== PA 34:1 ==

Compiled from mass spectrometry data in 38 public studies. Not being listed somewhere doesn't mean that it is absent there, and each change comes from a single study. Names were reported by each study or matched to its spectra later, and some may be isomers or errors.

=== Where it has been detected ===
* blood plasma (Homo sapiens) — 5 studies
* liver (Mus musculus) — 5 studies
* sciatic nerve (Mus musculus) — 3 studies
* blood plasma (Mus musculus) — 3 studies
* Huh-7 Lok cells (Homo sapiens) — 2 studies
* kidney (Mus musculus) — 2 studies
* leaf (Arabidopsis thaliana) — 1 study
* root (Arabidopsis thaliana) — 1 study
* Huh7 cells (Homo sapiens) — 1 study
* blood serum (Homo sapiens) — 1 study
* pancreatic cyst fluid (Homo sapiens) — 1 study
* liver (Homo sapiens) — 1 study
* hepatocytes (Homo sapiens) — 1 study
* umbilical cord blood plasma (Homo sapiens) — 1 study
* cord blood plasma (Homo sapiens) — 1 study
* brain organoids (Homo sapiens) — 1 study
* HT-1080 cells (Homo sapiens) — 1 study
* retina (Mus musculus) — 1 study
* dorsal root ganglion (Mus musculus) — 1 study
* epididymal adipose tissue (Mus musculus) — 1 study
* cerebral cortex (Mus musculus) — 1 study
* skeletal muscle (Mus musculus) — 1 study
* RAW264.7 cells (Mus musculus) — 1 study
* entorhinal cortex (Mus musculus) — 1 study
* primary visual cortex (Mus musculus) — 1 study
* cortical neurons (Mus musculus) — 1 study
* activated B cells (Mus musculus) — 1 study
* CH12 cells (Mus musculus) — 1 study
* brain (Mus musculus) — 1 study
* spinal cord (Mus musculus) — 1 study
* Neuro2A cells (Mus musculus) — 1 study
* heart ventricle (Mus musculus) — 1 study
* distal colon (Rattus norvegicus) — 1 study
* colon (Rattus norvegicus) — 1 study
* intestinal neoplasm (Rattus norvegicus) — 1 study
* hippocampus (Rattus norvegicus) — 1 study
* heart (Rattus norvegicus) — 1 study
* kidney (Rattus norvegicus) — 1 study
* lung (Rattus norvegicus) — 1 study
* liver (Rattus norvegicus) — 1 study
* cultured cells (Sinorhizobium meliloti) — 1 study

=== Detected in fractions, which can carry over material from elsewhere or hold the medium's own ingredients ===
* skeletal muscle, mitochondria (Homo sapiens) — 1 study
* RAW264.7 cells, dense microsomes (Mus musculus) — 1 study
* RAW264.7 cells, mitochondria (Mus musculus) — 1 study
* RAW264.7 cells, nucleus (Mus musculus) — 1 study
* RAW264.7 cells, plasma membrane (Mus musculus) — 1 study
* kidney cortex, mitochondria (Rattus norvegicus) — 1 study

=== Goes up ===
* aged (112 weeks) vs young (8 weeks) [cerebral cortex of male C57BL/6J mice]: 2-fold (n=5)

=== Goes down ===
* alkylglycerol diet vs standard chow, in dilated cardiomyopathy [blood plasma of 26-week-old female mice]: 1.7-fold (n=7)
* alkylglycerol diet vs standard chow, in dilated cardiomyopathy [blood plasma of 26-week-old male mice]: 1.9-fold (n=8)
* Cre-positive (Myrf loss) vs Cre-negative, 6 weeks after tamoxifen [brain of Plp1-iCKO-Myrf mice]: 1.9-fold (n=3)
* Cre-positive (Myrf loss) vs Cre-negative, 12 weeks after tamoxifen [brain of Plp1-iCKO-Myrf mice]: 2.2-fold (n=5)
* Cre-positive (Myrf loss) vs Cre-negative, 18 weeks after tamoxifen [brain of Plp1-iCKO-Myrf mice]: 2.1-fold (n=6)
* Cre-positive (Myrf loss) vs Cre-negative, 24 weeks after tamoxifen [brain of Plp1-iCKO-Myrf mice]: 2.4-fold (n=4)
* Cre-positive (Myrf loss) vs Cre-negative, 12 weeks after tamoxifen [spinal cord of Plp1-iCKO-Myrf mice]: 5.6-fold (n=5)
* Cre-positive (Myrf loss) vs Cre-negative, 18 weeks after tamoxifen [spinal cord of Plp1-iCKO-Myrf mice]: 5.6-fold (n=8)
* Cre-positive (Myrf loss) vs Cre-negative, 24 weeks after tamoxifen [spinal cord of Plp1-iCKO-Myrf mice]: 4.7-fold (n=3)